**Small molecules in extracts of dry wood shavings from many tree species**

Shavings taken from unwetted wood of about 30 different species were extracted and analysed by reverse-phase liquid chromatography with tandem mass spectrometry. The aim was to describe the extractives, which are the non-structural compounds in wood that may encourage or inhibit microbial growth. Compounds were named by matching their fragment spectra against reference libraries, so only a short list of confident identifications results.

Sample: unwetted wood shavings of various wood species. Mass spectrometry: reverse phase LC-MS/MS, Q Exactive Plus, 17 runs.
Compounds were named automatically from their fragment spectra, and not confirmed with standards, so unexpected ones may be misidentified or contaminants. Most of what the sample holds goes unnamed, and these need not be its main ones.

molecule	runs identified in
Coniferyl aldehyde	16/17
Syringaldehyde	14/17
Sinapaldehyde	10/17
Citric acid	7/17
Azelaic acid	6/17
Syringic acid	5/17
3,4,5-Trimethoxyphenol	4/17
5-Propyloxolan-2-one	3/17
Gallic acid	3/17
Glutamic acid	3/17
Piceatannol	3/17
Suberic acid	3/17
Nicotinamide	2/17

Coniferyl aldehyde, sinapaldehyde, syringaldehyde and syringic acid come from the phenylpropanoid pathway that supplies the monomers of lignin, and coniferyl aldehyde and syringaldehyde were identified in most runs. Gallic acid and the stilbene piceatannol are typical heartwood extractives of some hardwoods.